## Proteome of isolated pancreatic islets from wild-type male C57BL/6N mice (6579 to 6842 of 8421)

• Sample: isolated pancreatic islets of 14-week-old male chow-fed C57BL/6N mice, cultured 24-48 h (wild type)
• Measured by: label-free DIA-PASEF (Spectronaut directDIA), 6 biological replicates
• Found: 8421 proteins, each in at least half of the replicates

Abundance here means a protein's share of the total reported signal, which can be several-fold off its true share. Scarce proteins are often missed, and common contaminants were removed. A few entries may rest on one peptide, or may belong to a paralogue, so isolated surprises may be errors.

Phospholipid-transporting ATPase IH (Atp11a) [P98197]: 10 ppm; E3 ubiquitin-protein ligase UBR1 (Ubr1) [O70481]: 10 ppm; Transcription elongation factor A protein-like 1 (Tceal1) [Q921P9]: 10 ppm, detected in 5 of 6; Diacylglycerol kinase theta (Dgkq) [Q6P5E8]: 10 ppm; Centrosome-associated protein 350 (Cep350) [E9Q309]: 10 ppm; Xaa-Arg dipeptidase (Pm20d2) [A3KG59]: 10 ppm, detected in 4 of 6; Leucine-rich repeat-containing protein 45 (Lrrc45) [Q8CIM1]: 10 ppm, detected in 3 of 6; Apoptosis-stimulating of p53 protein 2 (Tp53bp2) [Q8CG79]: 10 ppm; Mitogen-activated protein kinase 8 (Mapk8) [Q91Y86]: 10 ppm; Calcium and integrin-binding protein 1 (Cib1) [Q9Z0F4]: 10 ppm; Sodium- and chloride-dependent taurine transporter (Slc6a6) [O35316]: 10 ppm; PH and SEC7 domain-containing protein 3 (Psd3) [Q2PFD7]: 10 ppm; Transmembrane protein 161A (Tmem161a) [Q8VCA6]: 10 ppm; Ubiquitin carboxyl-terminal hydrolase 33 (Usp33) [Q8R5K2]: 10 ppm; PR domain zinc finger protein 10 (Prdm10) [Q3UTQ7]: 10 ppm; CDK2-associated and cullin domain-containing protein 1 (Cacul1) [Q8R0X2]: 10 ppm; Serine/threonine-protein kinase RIO1 (Riok1) [Q922Q2]: 10 ppm; Ribonuclease P protein subunit p29 (Pop4) [Q9CR08]: 10 ppm; Forkhead box protein K2 (Foxk2) [Q3UCQ1]: 10 ppm; F-box/LRR-repeat protein 4 (Fbxl4) [Q8BH70]: 10 ppm; Integrator complex assembly factor BRAT1 (Brat1) [Q8C3R1]: 10 ppm; Medium-chain acyl-CoA ligase ACSF2, mitochondrial (Acsf2) [Q8VCW8]: 10 ppm; Protein-tyrosine sulfotransferase 1 (Tpst1) [O70281]: 10 ppm; Oxysterol-binding protein-related protein 11 (Osbpl11) [Q8CI95]: 10 ppm; Glucose-6-phosphate exchanger SLC37A1 (Slc37a1) [Q8R070]: 10 ppm; Matrilin-3 (Matn3) [O35701]: 10 ppm; Mediator of RNA polymerase II transcription subunit 28 (Med28) [Q920D3]: 10 ppm.
Cysteine and glycine-rich protein 2 (Csrp2) [P97314]: 10 ppm; Transmembrane protein 186 (Tmem186) [Q9CR76]: 10 ppm; Tripartite motif-containing protein 14 (Trim14) [Q8BVW3]: 10 ppm; Polyadenylate-binding protein-interacting protein 2B (Paip2b) [Q91W45]: 10 ppm; Delta-sarcoglycan (Sgcd) [P82347]: 10 ppm; Nuclear factor of activated T-cells 5 (Nfat5) [Q9WV30]: 10 ppm; Geranylgeranyl pyrophosphate synthase (Ggps1) [Q9WTN0]: 10 ppm; p21-activated protein kinase-interacting protein 1 (Pak1ip1) [Q9DCE5]: 10 ppm; Protein phosphatase 1 regulatory subunit 14B (Ppp1r14b) [Q62084]: 10 ppm; E3 ubiquitin-protein ligase TM129 (Tmem129) [Q8K304]: 10 ppm; Coiled-coil-helix-coiled-coil-helix domain-containing protein 2 (Chchd2) [Q9D1L0]: 10 ppm, detected in 3 of 6; Peroxisomal targeting signal 2 receptor (Pex7) [P97865]: 10 ppm; Rho GTPase-activating protein 44 (Arhgap44) [Q5SSM3]: 10 ppm; DNA repair protein complementing XP-C cells homolog (Xpc) [P51612]: 10 ppm; Protein FAM76A (Fam76a) [Q922G2]: 10 ppm; Caskin-2 (Caskin2) [Q8VHK1]: 10 ppm; Ectonucleoside triphosphate diphosphohydrolase 4 (Entpd4) [Q9DBT4]: 10 ppm; Serine/threonine-protein kinase D1 (Prkd1) [Q62101]: 10 ppm; E3 ubiquitin-protein ligase TRIM13 (Trim13) [Q9CYB0]: 10 ppm; Carbonic anhydrase 3 (Ca3) [P16015]: 10 ppm; NEDD4-binding protein 2-like 2 (N4bp2l2) [Q8JZS6]: 10 ppm; Thy-1 membrane glycoprotein (Thy1) [P01831]: 10 ppm; Ferroptosis suppressor protein 1 (Aifm2) [Q8BUE4]: 10 ppm; Transmembrane protein 254 (Tmem254) [P0DN89]: 10 ppm; ATP-dependent DNA helicase Q1 (Recql) [Q9Z129]: 10 ppm; DDB1- and CUL4-associated factor 6 (Dcaf6) [Q9DC22]: 10 ppm; DENN domain-containing protein 2B (Dennd2b) [Q924W7]: 10 ppm.
F-box only protein 44 (Fbxo44) [Q8BK26]: 10 ppm; Ubiquitin-conjugating enzyme E2 variant 3 (Uevld) [Q3U1V6]: 10 ppm; 2'-5'-oligoadenylate synthase 1A (Oas1a) [P11928]: 10 ppm; Zinc finger CCCH-type antiviral protein 1-like (Zc3hav1l) [Q8BFR1]: 10 ppm; Exostosin-1 (Ext1) [P97464]: 10 ppm; KICSTOR complex protein ITFG2 (Itfg2) [Q91WI7]: 10 ppm; Hyccin (Hycc1) [Q6P9N1]: 10 ppm; GON-4-like protein (Gon4l) [Q9DB00]: 10 ppm; Serine protease HTRA1 (Htra1) [Q9R118]: 9.9 ppm, detected in 5 of 6; Cyclin-dependent kinase 7 (Cdk7) [Q03147]: 9.9 ppm; Zinc finger protein 318 (Znf318) [Q99PP2]: 9.9 ppm; UV-stimulated scaffold protein A (Uvssa) [Q9D479]: 9.9 ppm; Vacuolar protein sorting-associated protein 72 homolog (Vps72) [Q62481]: 9.9 ppm; Mediator of RNA polymerase II transcription subunit 31 (Med31) [Q9CXU1]: 9.9 ppm; Tubulin alpha-1C chain (Tuba1c) [P68373]: 9.9 ppm; Beta-1,4-galactosyltransferase 4 (B4galt4) [Q9JJ04]: 9.9 ppm; Leucine-zipper-like transcriptional regulator 1 (Lztr1) [Q9CQ33]: 9.9 ppm; Myocardin-related transcription factor A (Mrtfa) [Q8K4J6]: 9.9 ppm; WD repeat-containing protein 74 (Wdr74) [Q8VCG3]: 9.9 ppm; DNA excision repair protein ERCC-5 (Ercc5) [P35689]: 9.9 ppm; YEATS domain-containing protein 4 (Yeats4) [Q9CR11]: 9.9 ppm; Serine/threonine-protein kinase Sgk3 (Sgk3) [Q9ERE3]: 9.9 ppm, detected in 5 of 6; Pantothenate kinase 3 (Pank3) [Q8R2W9]: 9.9 ppm, detected in 5 of 6; BDNF/NT-3 growth factors receptor (Ntrk2) [P15209]: 9.9 ppm, detected in 5 of 6; Protein BANP (Banp) [Q8VBU8]: 9.9 ppm; Sodium/potassium-transporting ATPase subunit alpha-4 (Atp1a4) [Q9WV27]: 9.9 ppm; Inactive tyrosine-protein kinase 7 (Ptk7) [Q8BKG3]: 9.9 ppm.
Dual serine/threonine and tyrosine protein kinase (Dstyk) [Q6XUX1]: 9.9 ppm; Rab9 effector protein with kelch motifs (Rabepk) [Q8VCH5]: 9.9 ppm; E3 ubiquitin-protein ligase RNF34 (Rnf34) [Q99KR6]: 9.9 ppm; BTB/POZ domain-containing adapter for CUL3-mediated RhoA degradation protein 3 (Kctd10) [Q922M3]: 9.9 ppm; Dihydropyrimidinase-related protein 3 (Dpysl3) [Q62188]: 9.9 ppm; Mitochondrial ornithine transporter 1 (Slc25a15) [Q9WVD5]: 9.9 ppm; DDB1- and CUL4-associated factor 13 (Dcaf13) [Q6PAC3]: 9.9 ppm; Patatin-like phospholipase domain-containing protein 7 (Pnpla7) [A2AJ88]: 9.9 ppm; Golgin-45 (Blzf1) [Q8R2X8]: 9.9 ppm; Zinc transporter ZIP11 (Slc39a11) [Q8BWY7]: 9.9 ppm; Homeobox protein PKNOX1 (Pknox1) [O70477]: 9.8 ppm; 2-oxoglutarate and iron-dependent oxygenase domain-containing protein 3 (Ogfod3) [Q9D136]: 9.8 ppm; Teneurin-2 (Tenm2) [Q9WTS5]: 9.8 ppm; Dedicator of cytokinesis protein 2 (Dock2) [Q8C3J5]: 9.8 ppm; Vitamin K epoxide reductase complex subunit 1 (Vkorc1) [Q9CRC0]: 9.8 ppm, detected in 5 of 6; DNA replication licensing factor MCM4 (Mcm4) [P49717]: 9.8 ppm; Toll-like receptor 2 (Tlr2) [Q9QUN7]: 9.8 ppm; Methylenetetrahydrofolate reductase (NADPH) (Mthfr) [Q9WU20]: 9.8 ppm, detected in 5 of 6; Autophagy-related protein 101 (Atg101) [Q9D8Z6]: 9.8 ppm; Solute carrier family 35 member F6 (Slc35f6) [Q8VE96]: 9.8 ppm; Myosin light chain kinase, smooth muscle (Mylk) [Q6PDN3]: 9.8 ppm; MAU2 chromatid cohesion factor homolog (Mau2) [Q9D2X5]: 9.8 ppm, detected in 5 of 6; Mitochondrial tRNA methylthiotransferase CDK5RAP1 (Cdk5rap1) [Q8BTW8]: 9.8 ppm; RNA-binding protein NOB1 (Nob1) [Q8BW10]: 9.8 ppm; ETS-related transcription factor Elf-2 (Elf2) [Q9JHC9]: 9.8 ppm; Glycoprotein endo-alpha-1,2-mannosidase (Manea) [Q6NXH2]: 9.8 ppm; Ubiquitin carboxyl-terminal hydrolase 38 (Usp38) [Q8BW70]: 9.8 ppm.
P2Y purinoceptor 1 (P2ry1) [P49650]: 9.8 ppm, detected in 5 of 6; C->U-editing enzyme APOBEC-2 (Apobec2) [Q9WV35]: 9.8 ppm, detected in 5 of 6; Cilia- and flagella-associated protein 298 (Cfap298) [Q8BL95]: 9.8 ppm; RING-type E3 ubiquitin-protein ligase PPIL2 (Ppil2) [Q9D787]: 9.8 ppm; Ankyrin repeat and SAM domain-containing protein 3 (Anks3) [Q9CZK6]: 9.8 ppm; Ribosomal RNA processing protein 1 homolog B (Rrp1b) [Q91YK2]: 9.8 ppm; Coenzyme Q-binding protein COQ10 homolog B, mitochondrial (Coq10b) [Q3THF9]: 9.8 ppm; Phosphatidylinositol 3-kinase regulatory subunit alpha (Pik3r1) [P26450]: 9.8 ppm; ATP synthase subunit C lysine N-methyltransferase (Atpsckmt) [Q9D1Z3]: 9.8 ppm; Serine/threonine-protein phosphatase 2A regulatory subunit B'' subunit gamma (Ppp2r3c) [Q9JK24]: 9.8 ppm; Protein CMSS1 (Cmss1) [Q9CZT6]: 9.7 ppm; Voltage-gated potassium channel subunit beta-2 (Kcnab2) [P62482]: 9.7 ppm; CUE domain-containing protein 1 (Cuedc1) [Q8R3V6]: 9.7 ppm; Voltage-dependent L-type calcium channel subunit beta-3 (Cacnb3) [P54285]: 9.7 ppm; Pericentrin (Pcnt) [P48725]: 9.7 ppm; Furin (Furin) [P23188]: 9.7 ppm; Nuclear receptor coactivator 2 (Ncoa2) [Q61026]: 9.7 ppm; Nucleoside diphosphate kinase homolog 7 (Nme7) [Q9QXL8]: 9.7 ppm; Ras-related protein Rap-2b (Rap2b) [P61226]: 9.7 ppm; SEC14-like protein 4 (Sec14l4) [Q8R0F9]: 9.7 ppm; Septin-6 (Septin6) [Q9R1T4]: 9.7 ppm; Arginine vasopressin-induced protein 1 (Avpi1) [Q9D7H4]: 9.7 ppm, detected in 5 of 6; Zinc finger matrin-type protein 2 (Zmat2) [Q9CPW7]: 9.7 ppm; Serine/threonine-protein phosphatase 6 regulatory ankyrin repeat subunit C (Ankrd52) [Q8BTI7]: 9.7 ppm, detected in 5 of 6; HMG box transcription factor BBX (Bbx) [Q8VBW5]: 9.7 ppm; Double-strand break repair protein MRE11 (Mre11) [Q61216]: 9.7 ppm; Deoxynucleotidyltransferase terminal-interacting protein 1 (Dnttip1) [Q99LB0]: 9.7 ppm.
E3 ubiquitin-protein ligase TRIM32 (Trim32) [Q8CH72]: 9.7 ppm; DNA-binding protein RFX6 (Rfx6) [Q8C7R7]: 9.7 ppm; Ras association domain-containing protein 8 (Rassf8) [Q8CJ96]: 9.7 ppm; Mitochondrial fission regulator 1 (Mtfr1) [Q99MB2]: 9.7 ppm; Protein LBH (Lbh) [Q9CX60]: 9.7 ppm; Mediator of RNA polymerase II transcription subunit 17 (Med17) [Q8VCD5]: 9.7 ppm; Polycystin-1-like protein 2 (Pkd1l2) [Q7TN88]: 9.7 ppm, detected in 3 of 6; Molybdenum cofactor biosynthesis protein 1 (Mocs1) [Q5RKZ7]: 9.6 ppm; Nuclear factor related to kappa-B-binding protein (Nfrkb) [Q6PIJ4]: 9.6 ppm; Pyridine nucleotide-disulfide oxidoreductase domain-containing protein 1 (Pyroxd1) [Q3TMV7]: 9.6 ppm; Transcription factor IIIB 90 kDa subunit (Brf1) [Q8CFK2]: 9.6 ppm, detected in 5 of 6; Protein kinase C iota type (Prkci) [Q62074]: 9.6 ppm; Mucolipin-1 (Mcoln1) [Q99J21]: 9.6 ppm; Junctophilin-3 (Jph3) [Q9ET77]: 9.6 ppm, detected in 4 of 6; FERRY endosomal RAB5 effector complex subunit 3 (Ferry3) [Q91YN0]: 9.6 ppm; Serine/threonine-protein kinase ATR (Atr) [Q9JKK8]: 9.6 ppm; Protein TASOR (Tasor) [Q69ZR9]: 9.6 ppm; Transcription initiation factor TFIID subunit 8 (Taf8) [Q9EQH4]: 9.6 ppm; Ribonuclease H1 (Rnaseh1) [O70338]: 9.6 ppm; Phosphoenolpyruvate carboxykinase, cytosolic [GTP] (Pck1) [Q9Z2V4]: 9.6 ppm; Decapping and exoribonuclease protein (Dxo) [O70348]: 9.6 ppm; Integrator complex subunit 2 (Ints2) [Q80UK8]: 9.6 ppm; Formin-like protein 1 (Fmnl1) [Q9JL26]: 9.6 ppm; Pentatricopeptide repeat-containing protein 1, mitochondrial (Ptcd1) [Q8C2E4]: 9.6 ppm; TOX high mobility group box family member 4 (Tox4) [Q8BU11]: 9.6 ppm; INO80 complex subunit C (Ino80c) [Q8BHA0]: 9.6 ppm; Probable ATP-dependent RNA helicase DDX28 (Ddx28) [Q9CWT6]: 9.6 ppm.
Transcription factor E2F4 (E2f4) [Q8R0K9]: 9.5 ppm; Carbohydrate deacetylase (Ydjc) [Q14BV6]: 9.5 ppm; GEM-interacting protein (Gmip) [Q6PGG2]: 9.5 ppm; Dynein axonemal heavy chain 1 (Dnah1) [E9Q8T7]: 9.5 ppm, detected in 5 of 6; 52 kDa repressor of the inhibitor of the protein kinase (Thap12) [Q9CUX1]: 9.5 ppm; Cell adhesion molecule 4 (Cadm4) [Q8R464]: 9.5 ppm; Serpin I2 (Serpini2) [Q9JK88]: 9.5 ppm, detected in 5 of 6; ELL-associated factor 1 (Eaf1) [Q9D4C5]: 9.5 ppm, detected in 5 of 6; Forkhead box protein J3 (Foxj3) [Q8BUR3]: 9.5 ppm; Chondroitin sulfate N-acetylgalactosaminyltransferase 2 (Csgalnact2) [Q8C1F4]: 9.5 ppm; E3 ubiquitin-protein ligase Rnf220 (Rnf220) [Q6PDX6]: 9.5 ppm; RAC-gamma serine/threonine-protein kinase (Akt3) [Q9WUA6]: 9.5 ppm; Natural resistance-associated macrophage protein 2 (Slc11a2) [P49282]: 9.5 ppm; Aprataxin (Aptx) [Q7TQC5]: 9.5 ppm; Rho GTPase-activating protein 24 (Arhgap24) [Q8C4V1]: 9.5 ppm, detected in 5 of 6; GTP-binding protein Rit2 (Rit2) [P70425]: 9.5 ppm, detected in 3 of 6; Metalloendopeptidase OMA1, mitochondrial (Oma1) [Q9D8H7]: 9.5 ppm; Reversion-inducing cysteine-rich protein with Kazal motifs (Reck) [Q9Z0J1]: 9.5 ppm; RAF proto-oncogene serine/threonine-protein kinase (Raf1) [Q99N57]: 9.5 ppm; Small integral membrane protein 19 (Smim19) [Q80ZU4]: 9.5 ppm; Transcription initiation factor TFIID subunit 5 (Taf5) [Q8C092]: 9.5 ppm; Zinc finger MYM-type protein 3 (Zmym3) [Q9JLM4]: 9.5 ppm; Interferon-related developmental regulator 1 (Ifrd1) [P19182]: 9.5 ppm; WD repeat and coiled-coil-containing protein (Wdcp) [Q6NV72]: 9.5 ppm; Dual specificity mitogen-activated protein kinase kinase 3 (Map2k3) [O09110]: 9.5 ppm; RNA-binding protein 45 (Rbm45) [Q8BHN5]: 9.5 ppm; N-acetyltaurine hydrolase (Pter) [Q60866]: 9.5 ppm.
Protein p13 MTCP-1 (Mtcp1) [Q60945]: 9.5 ppm; Forkhead box protein O1 (Foxo1) [Q9R1E0]: 9.5 ppm; PDZ and LIM domain protein 7 (Pdlim7) [Q3TJD7]: 9.5 ppm; Scavenger receptor cysteine-rich domain-containing protein DMBT1 (Dmbt1) [Q60997]: 9.5 ppm, detected in 5 of 6; Muscleblind-like protein 1 (Mbnl1) [Q9JKP5]: 9.4 ppm; Multiple myeloma tumor-associated protein 2 homolog (Mmtag2) [Q99LX5]: 9.4 ppm; DNA polymerase nu (Poln) [Q7TQ07]: 9.4 ppm, detected in 4 of 6; von Willebrand factor (Vwf) [Q8CIZ8]: 9.4 ppm, detected in 5 of 6; Mth938 domain-containing protein (Aamdc) [Q8R0P4]: 9.4 ppm; Integrin beta-5 (Itgb5) [O70309]: 9.4 ppm; Transmembrane protein 59-like (Tmem59l) [Q7TNI2]: 9.4 ppm, detected in 5 of 6; Fatty acid-binding protein, brain (Fabp7) [P51880]: 9.4 ppm; Interleukin-1 receptor-associated kinase 4 (Irak4) [Q8R4K2]: 9.4 ppm; Phosphatidylinositol 4-phosphate 5-kinase type-1 gamma (Pip5k1c) [O70161]: 9.4 ppm; Chromaffin granule amine transporter (Slc18a1) [Q8R090]: 9.4 ppm; cGMP-dependent 3',5'-cyclic phosphodiesterase (Pde2a) [Q922S4]: 9.4 ppm, detected in 5 of 6; Ubiquitin carboxyl-terminal hydrolase BAP1 (Bap1) [Q99PU7]: 9.4 ppm; Ras-interacting protein 1 (Rasip1) [Q3U0S6]: 9.4 ppm; Tectonic-3 (Tctn3) [Q8R2Q6]: 9.4 ppm; Kelch-like protein 9 (Klhl9) [Q6ZPT1]: 9.4 ppm; Wee1-like protein kinase (Wee1) [P47810]: 9.4 ppm, detected in 3 of 6; Exportin-6 (Xpo6) [Q924Z6]: 9.4 ppm; Transmembrane protein 17 (Tmem17) [Q8K0U3]: 9.4 ppm; Deubiquitinase MYSM1 (Mysm1) [Q69Z66]: 9.4 ppm; Collagen alpha-2(V) chain (Col5a2) [Q3U962]: 9.4 ppm, detected in 4 of 6; CREB-regulated transcription coactivator 3 (Crtc3) [Q91X84]: 9.4 ppm; Cytosolic iron-sulfur assembly component 3 (Ciao3) [Q7TMW6]: 9.4 ppm.
Ataxin-3 (Atxn3) [Q9CVD2]: 9.3 ppm; Maturin (Mturn) [Q8CGA4]: 9.3 ppm; Glomulin (Glmn) [Q8BZM1]: 9.3 ppm; Phytanoyl-CoA dioxygenase, peroxisomal (Phyh) [O35386]: 9.3 ppm; Sodium-dependent phosphate transporter 2 (Slc20a2) [Q80UP8]: 9.3 ppm; T-cell activation inhibitor, mitochondrial (TCAIM) [Q66JZ4]: 9.3 ppm; Matrilin-2 (Matn2) [O08746]: 9.3 ppm, detected in 4 of 6; Endonuclease/exonuclease/phosphatase family domain-containing protein 1 (Eepd1) [Q3TGW2]: 9.3 ppm; Rho guanine nucleotide exchange factor 40 (Arhgef40) [Q3UPH7]: 9.3 ppm; Zinc finger MYM-type protein 2 (Zmym2) [Q9CU65]: 9.3 ppm; Transcription initiation factor TFIID subunit 10 (Taf10) [Q8K0H5]: 9.3 ppm; SH3 domain-containing protein 19 (Sh3d19) [Q91X43]: 9.3 ppm; Tartrate-resistant acid phosphatase type 5 (Acp5) [Q05117]: 9.3 ppm, detected in 5 of 6; WD repeat-containing protein 47 (Wdr47) [Q8CGF6]: 9.3 ppm; Glutamate-rich protein 5 (Erich5) [Q8K0S2]: 9.3 ppm; Major facilitator superfamily domain-containing protein 6 (Mfsd6) [Q8CBH5]: 9.3 ppm; FAD-dependent oxidoreductase domain-containing protein 1 (Foxred1) [Q3TQB2]: 9.3 ppm; RNA-binding region-containing protein 3 (Rnpc3) [Q3UZ01]: 9.3 ppm; Adenomatous polyposis coli protein 2 (Apc2) [Q9Z1K7]: 9.3 ppm, detected in 4 of 6; Plexin-A2 (Plxna2) [P70207]: 9.3 ppm; Beta,beta-carotene 15,15'-dioxygenase (Bco1) [Q9JJS6]: 9.3 ppm; Pre-B-cell leukemia transcription factor 3 (Pbx3) [O35317]: 9.3 ppm; Cilia- and flagella-associated protein 184 (Cfap184) [Q9CR92]: 9.2 ppm, detected in 3 of 6; EKC/KEOPS complex subunit Lage3 (Lage3) [Q9CR70]: 9.2 ppm; Rho guanine nucleotide exchange factor 4 (Arhgef4) [Q7TNR9]: 9.2 ppm, detected in 4 of 6; Ketimine reductase mu-crystallin (Crym) [O54983]: 9.2 ppm, detected in 5 of 6; Protein argonaute-3 (Ago3) [Q8CJF9]: 9.2 ppm.
Biorientation of chromosomes in cell division protein 1-like 1 (Bod1l) [E9Q6J5]: 9.2 ppm; Lysyl oxidase homolog 2 (Loxl2) [P58022]: 9.2 ppm; Coiled-coil domain-containing protein 97 (Ccdc97) [Q9DBT3]: 9.2 ppm; Sestrin-1 (Sesn1) [P58006]: 9.2 ppm; Bromodomain adjacent to zinc finger domain protein 2A (Baz2a) [Q91YE5]: 9.2 ppm; 12S rRNA N(4)-cytidine methyltransferase METTL15 (Mettl15) [Q9DCL4]: 9.2 ppm; Histone acetyltransferase KAT8 (Kat8) [Q9D1P2]: 9.2 ppm; Reticulon-4 receptor-like 1 (Rtn4rl1) [Q8K0S5]: 9.2 ppm; AN1-type zinc finger protein 6 (Zfand6) [Q9DCH6]: 9.2 ppm; Ubiquitin carboxyl-terminal hydrolase 12 (Usp12) [Q9D9M2]: 9.2 ppm; Adenylate kinase isoenzyme 5 (Ak5) [Q920P5]: 9.2 ppm; Polycomb protein Suz12 (Suz12) [Q80U70]: 9.2 ppm; Myosin-3 (Myh3) [P13541]: 9.2 ppm, detected in 4 of 6; Eukaryotic translation initiation factor 4E transporter (Eif4enif1) [Q9EST3]: 9.1 ppm; Angiopoietin-related protein 7 (Angptl7) [Q8R1Q3]: 9.1 ppm; TBC1 domain family member 2A (Tbc1d2) [B1AVH7]: 9.1 ppm; Mitochondrial ubiquitin ligase activator of NFKB 1 (Mul1) [Q8VCM5]: 9.1 ppm; Sorting nexin-21 (Snx21) [Q3UR97]: 9.1 ppm; Glutathione S-transferase A4 (Gsta4) [P24472]: 9.1 ppm; BLOC-3 complex member HPS1 (Hps1) [O08983]: 9.1 ppm; Cyclin-T2 (Ccnt2) [Q7TQK0]: 9.1 ppm.